# Alkyldihydroxyacetonephosphate synthase, peroxisomal (Agps) in Mus musculus (entries 1 to 183 of 366)

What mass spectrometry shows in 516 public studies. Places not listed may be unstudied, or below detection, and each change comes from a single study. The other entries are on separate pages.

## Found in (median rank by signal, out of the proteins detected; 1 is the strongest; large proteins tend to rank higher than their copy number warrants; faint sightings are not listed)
- hepatoma cells: rank 490 of 8600 (1 study)
- kidney tubules: rank 470 of 6100 (2 studies, 360 to 580)
- kidney medullary cells: rank 500 of 4200 (1 study)
- colon epithelium (Mus musculus with Citrobacter rodentium): rank 640 of 6300 (1 study)
- blood progenitor cells: rank 770 of 8300 (1 study)
- small intestine: rank 750 of 6900 (1 study)
- spermatocytes: rank 860 of 7000 (1 study)
- KP-1 cells: rank 630 of 3600 (1 study)
- J774A.1 cells: rank 820 of 5900 (1 study)
- LM3 cells: rank 810 of 5800 (1 study)
- cancer-associated fibroblasts: rank 810 of 5500 (1 study)
- gastric epithelial cells: rank 730 of 4400 (1 study)
- lineage-negative bone marrow cells: rank 740 of 4000 (1 study)
- liver-recruited macrophages: rank 800 of 4600 (1 study)
- bone marrow neutrophils: rank 750 of 3700 (4 studies, 470 to 1200)
- kidney: rank 840 of 4600 (28 studies, middle half 510 to 990)
- lung neutrophils: rank 780 of 4000 (2 studies, 480 to 1100)
- small cell lung cancer cells: rank 950 of 5700 (1 study)
- Hoxb8-derived neutrophils: rank 790 of 3900 (1 study)
- retinal progenitor cells: rank 870 of 4700 (1 study)
- B16-F10 cells: rank 1100 of 7400 (1 study)
- anterior presomitic mesoderm: rank 1100 of 7500 (1 study)
- fibroblasts: rank 1000 of 6400 (2 studies, 790 to 1300)
- IMG microglial cells: rank 1200 of 7700 (2 studies, 870 to 1400)
- immortalized macrophages: rank 800 of 3400 (2 studies, 780 to 830)
- mIMCD-3 cells: rank 980 of 5100 (2 studies, 890 to 1100)
- macrophages: rank 1000 of 5500 (2 studies)
- AML cells: rank 1000 of 5600 (1 study)
- cytotoxic T cells: rank 1200 of 6600 (5 studies, 870 to 1400)
- NSC-34 cells: rank 1200 of 6300 (1 study)
- bone marrow-derived macrophages: rank 970 of 4300 (12 studies, middle half 840 to 1500)
- gastruloids: rank 1100 of 5000 (1 study)
- posterior presomitic mesoderm: rank 1300 of 7400 (1 study)
- E0771 cells: rank 1200 of 6000 (1 study)
- BV-2 cells: rank 1200 of 6000 (5 studies, 1100 to 1800)
- spinal cord macrophages: rank 1400 of 8400 (1 study)
- bone marrow-derived dendritic cells (Mus musculus with Murine coronavirus): rank 770 of 2600 (1 study)
- MH22a cells: rank 1200 of 6300 (1 study)
- Y1 cells: rank 920 of 3400 (1 study)
- somites: rank 1400 of 7500 (1 study)
- spermatogonia: rank 1300 of 5900 (2 studies, 1200 to 1300)
- pulmonary artery smooth muscle cells: rank 770 of 2200 (1 study)
- MutuDC cells: rank 1300 of 6400 (1 study)
- iKras PDAC cells: rank 1200 of 5100 (1 study)
- kidney cortex: rank 680 of 1700 (1 study)
- pancreatic cancer organoids: rank 1200 of 5100 (1 study)
- Neuro-2a cells: rank 1200 of 5200 (4 studies, 1000 to 1500)
- CLU177 cells: rank 1100 of 4100 (1 study)
- bone marrow-derived dendritic cells: rank 890 of 2900 (2 studies, 750 to 1000)
- Pfa1 cells: rank 1100 of 4100 (1 study)
- colon epithelial cells: rank 1100 of 4700 (5 studies, 660 to 1300)
- pericytes: rank 1200 of 5000 (1 study)
- peritoneal mast cells: rank 1200 of 4700 (1 study)
- type II pneumocytes: rank 680 of 1600 (1 study)
- RIL-175 cells: rank 740 of 1900 (1 study)
- head: rank 1300 of 5800 (1 study)
- RAW264.7 cells: rank 1200 of 4900 (5 studies, 1100 to 1700)
- KPK cells: rank 1000 of 3700 (1 study)
- bone marrow monocytes: rank 1100 of 4100 (1 study)
- lung adenocarcinoma cells: rank 1300 of 5500 (1 study)
- blood myeloid cells: rank 1300 of 6000 (1 study)
- preosteoclasts: rank 1300 of 5600 (1 study)
- osteoclasts: rank 1000 of 3400 (1 study)
- spinal cord neural stem cells: rank 1300 of 5400 (1 study)
- alveolar macrophages: rank 1100 of 4000 (1 study)
- embryonic stem cells: rank 1200 of 4900 (26 studies, middle half 1100 to 1500)
- CGR8 cells: rank 1400 of 6000 (1 study)
- spinal cord stem cell cultures: rank 1300 of 4900 (1 study)
- Ba/F3 cells: rank 1300 of 4900 (3 studies, 1300 to 1400)
- cecal submucosal edema: rank 820 of 2100 (1 study)
- primary myoblasts: rank 1300 of 5000 (2 studies, 910 to 1700)
- intestinal epithelial cells: rank 1500 of 7300 (1 study)
- CT26 cells: rank 840 of 2100 (1 study)
- bone marrow inflammatory monocytes: rank 1500 of 6700 (1 study)
- mast cells: rank 1500 of 6600 (1 study)
- immortalized bone marrow-derived macrophages: rank 1200 of 4400 (5 studies, 840 to 1900)
- B16 cells: rank 1400 of 5600 (1 study)
- embryo head: rank 1600 of 7400 (1 study)
- muscle satellite cells: rank 970 of 2700 (1 study)
- N9 microglia: rank 1500 of 6300 (1 study)
- leukemia stem cells: rank 1500 of 6100 (2 studies, 780 to 2200)
- bEnd.3 cells: rank 1400 of 5300 (2 studies, 1300 to 1500)
- LLC cells: rank 1500 of 5500 (1 study)
- primary neurons: rank 1900 of 9200 (1 study)
- Hoxb8 progenitor cells: rank 1400 of 4800 (1 study)
- lymph node fibroblastic reticular cells: rank 1000 of 2800 (1 study)
- kidney glomerulus: rank 1900 of 8800 (1 study)
- BMA3.1A7 cells: rank 1500 of 5500 (1 study)
- lacrimal gland: rank 770 of 1500 (1 study)
- activated CD4+ T cells: rank 1400 of 4600 (2 studies, 1200 to 1600)
- dorsal root ganglion: rank 1800 of 7900 (3 studies, 780 to 2100)
- glomeruli: rank 2000 of 9700 (1 study)
- embryonic fibroblasts: rank 1500 of 5000 (25 studies, middle half 1000 to 1700)
- cortical neurons (Mus musculus with West Nile virus): rank 1400 of 4800 (1 study)
- C2C12 cells: rank 1800 of 7200 (1 study)
- podocytes: rank 1600 of 5500 (2 studies, 1200 to 2000)
- hematopoietic progenitor cells: rank 1700 of 6600 (1 study)
- late 2-cell embryo: rank 1600 of 5200 (2 studies, 1400 to 1700)
- cortical astrocytes: rank 1800 of 6500 (1 study)
- activated B cells: rank 1900 of 7800 (2 studies, 1900 to 2000)
- 8-cell embryo: rank 1400 of 3900 (2 studies, 1100 to 1700)
- neural stem cells: rank 1400 of 4000 (3 studies, 700 to 1600)
- full-grown oocytes: rank 1200 of 3200 (2 studies, 1100 to 1300)
- Hoxb8-derived macrophages: rank 1400 of 4300 (1 study)
- cortical GFP-negative cells: rank 1400 of 3900 (2 studies, 1000 to 1700)
- testis: rank 1600 of 5500 (8 studies, middle half 1400 to 2600)
- monocytic MDSCs: rank 960 of 1900 (1 study)
- cultured microglia: rank 1900 of 7000 (1 study)
- 1-cell embryo: rank 1100 of 2500 (1 study)
- 4-cell embryo: rank 1400 of 3600 (2 studies, 1000 to 1700)
- Th17 cells: rank 1500 of 4600 (2 studies, 1400 to 1700)
- lymph node T cells: rank 1900 of 7000 (1 study)
- calvaria: rank 1500 of 4600 (1 study)
- synovial fluid cells: rank 1300 of 3100 (1 study)
- MEF cells: rank 1700 of 5100 (1 study)
- MPC3 cells: rank 1200 of 2500 (1 study)
- ovary: rank 1900 of 6900 (2 studies, 1800 to 2100)
- cardiac outflow tract: rank 1900 of 6200 (1 study)
- tenocytes: rank 1900 of 6200 (1 study)
- CD8+ T cells: rank 1900 of 6500 (15 studies, middle half 1600 to 2500)
- NIH-3T3 cells: rank 1700 of 5300 (6 studies, 1000 to 3000)
- 2-cell embryo: rank 1100 of 2200 (1 study)
- T cells: rank 1900 of 6100 (3 studies, 1600 to 2600)
- sciatic nerve: rank 2000 of 6700 (4 studies, 470 to 2800)
- ML-1 cells: rank 2000 of 7000 (1 study)
- microglia: rank 1800 of 5600 (10 studies, middle half 1600 to 2300)
- activated T cells: rank 1200 of 2300 (1 study)
- CD4+ T cells: rank 2100 of 7100 (6 studies, 1300 to 3000)
- pluripotent stem cells: rank 2000 of 7000 (1 study)
- late 1-cell embryo: rank 1800 of 5200 (2 studies)
- Pfa1 embryonic fibroblasts: rank 1300 of 2800 (1 study)
- pre-B cells: rank 1400 of 3100 (1 study)
- alveolar type 2 cells: rank 1500 of 3700 (1 study)
- heart left ventricle: rank 1700 of 4700 (2 studies, 1100 to 2300)
- oocytes: rank 1500 of 3600 (2 studies, 1400 to 1600)
- spleen B cells: rank 1900 of 5900 (2 studies, 1900 to 2000)
- lung fibroblasts: rank 2100 of 7100 (1 study)
- C2C12 myotubes: rank 1600 of 3700 (4 studies, 1400 to 2400)
- diaphragm: rank 2000 of 6100 (1 study)
- natural killer cells: rank 1800 of 4600 (1 study)
- gonadal white adipocytes: rank 2300 of 7600 (1 study)
- T-cell blasts: rank 1700 of 4100 (1 study)
- skeletal muscle fibers: rank 1100 of 1800 (1 study)
- mini-oocytes: rank 2100 of 6000 (1 study)
- lung tumor: rank 1900 of 5000 (2 studies, 1500 to 2200)
- MII oocytes: rank 1900 of 5200 (3 studies, 1200 to 2000)
- forebrain: rank 2300 of 7600 (1 study)
- lung tumor-derived cells: rank 1100 of 1800 (1 study)
- splenic red pulp macrophages: rank 2200 of 6400 (1 study)
- embryo: rank 2000 of 5400 (2 studies, 1300 to 2800)
- forearm bone: rank 2200 of 6400 (1 study)
- oocytes and preimplantation embryos: rank 1400 of 2600 (1 study)
- γδT17 cells: rank 2200 of 6100 (1 study)
- naive CD4+ T cells: rank 1800 of 4200 (2 studies, 1500 to 2200)
- cardiac endothelial cells: rank 1300 of 2100 (1 study)
- calvarial osteoblasts: rank 2000 of 4800 (1 study)
- Th2 cells: rank 2400 of 7200 (2 studies, 2000 to 2800)
- cortical cultures (Mus musculus with Human alphaherpesvirus 1): rank 1900 of 4100 (1 study)
- bone marrow: rank 1900 of 4400 (4 studies, 1300 to 2200)
- GT1-7 cells: rank 1800 of 3700 (1 study)
- B cells: rank 2300 of 6000 (3 studies, 2100 to 2300)
- kidney (Mus musculus with Mouse kidney parvovirus): rank 1300 of 2100 (1 study)
- lung: rank 2300 of 6300 (15 studies, middle half 1600 to 2900)
- colon (Mus musculus with Citrobacter rodentium): rank 2000 of 4700 (1 study)
- bone marrow pro/pre-B cells: rank 1900 of 4200 (1 study)
- mixed forebrain culture: rank 1700 of 3300 (1 study)
- round spermatids: rank 2300 of 6100 (2 studies, 1900 to 2700)
- glomerulus: rank 2100 of 5100 (4 studies, 1000 to 3100)
- stomach: rank 2600 of 7700 (3 studies, 2500 to 3000)
- muscle stem cells: rank 2500 of 6900 (1 study)
- NCU10K cells: rank 1800 of 3600 (1 study)
- femur: rank 2400 of 6200 (1 study)
- peritoneal macrophages: rank 2500 of 6800 (1 study)
- peritoneal exudate cells: rank 2100 of 4700 (1 study)
- glomerular endothelial cells: rank 2000 of 4000 (1 study)
- MIN6 cells: rank 2300 of 5600 (2 studies, 2000 to 2600)
- pelvis: rank 2400 of 6100 (1 study)
- spleen T cells: rank 1800 of 3300 (1 study)
- blastocyst: rank 2200 of 5100 (2 studies, 2100 to 2400)
- naive CD8+ T cells: rank 2200 of 4700 (2 studies, 2100 to 2200)
- hippocampal neurons: rank 2700 of 7300 (2 studies, 2400 to 3000)
- mesangial cells: rank 1900 of 3500 (1 study)
- spleen: rank 2600 of 6600 (11 studies, middle half 2000 to 2900)